Title: Pseudomonas aeruginosa PA3255 (Phosphoserine phosphatase)

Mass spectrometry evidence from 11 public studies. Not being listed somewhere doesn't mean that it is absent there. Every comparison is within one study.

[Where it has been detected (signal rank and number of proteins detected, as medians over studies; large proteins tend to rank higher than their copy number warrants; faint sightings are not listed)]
• intracellular in epithelial cells (Pseudomonas aeruginosa with Homo sapiens) [rank 1700 of 4200 (1 study)]
• cultured cells [rank 1400 of 2800 (9 studies, middle half 1100 to 1500)]
• cultured cells (Pseudomonas aeruginosa with Pseudomonas phage phiKZ) [rank 1500 of 3000 (2 studies, 1400 to 1600)]
• cultured cells (Pseudomonas aeruginosa with Pseudomonas phage WCHPA-P1) [rank 2100 of 3400 (1 study)]

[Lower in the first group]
• Pseudomonas aeruginosa clinical isolate LESB58 grown in cation-adjusted Mueller-Hinton broth | carbenicillin (4 h) vs untreated 4 h control | 2.6× (n=4)
• Pseudomonas aeruginosa clinical isolate LESB58 grown in cation-adjusted Mueller-Hinton broth | piperacillin (4 h) vs untreated 4 h control | 1.7× (n=4)
• Pseudomonas aeruginosa cultured in LB medium to early stationary phase | oxaborole-resistant mutant 10 vs wild type | 2× (n=4)
• Pseudomonas aeruginosa cultured in LB medium to early stationary phase | oxaborole-resistant mutant 11 vs wild type | 1.7× (n=4)